## Rattus norvegicus Slco4c1 (Solute carrier organic anion transporter family member) [F1LRH8]

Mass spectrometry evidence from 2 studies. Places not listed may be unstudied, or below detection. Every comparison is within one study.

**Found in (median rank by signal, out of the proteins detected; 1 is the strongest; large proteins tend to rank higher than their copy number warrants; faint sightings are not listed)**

urine | no. 410 of 1900 (1 study)
kidney | no. 2500 of 6500 (2 studies, 2300 to 2600)

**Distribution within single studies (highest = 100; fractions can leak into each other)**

kidney 100, lung 21

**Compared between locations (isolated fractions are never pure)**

lung vs kidney, in Rattus norvegicus: 5-fold lower (n=4)
testis vs kidney, in Rattus norvegicus: quantified only in kidney (n=4)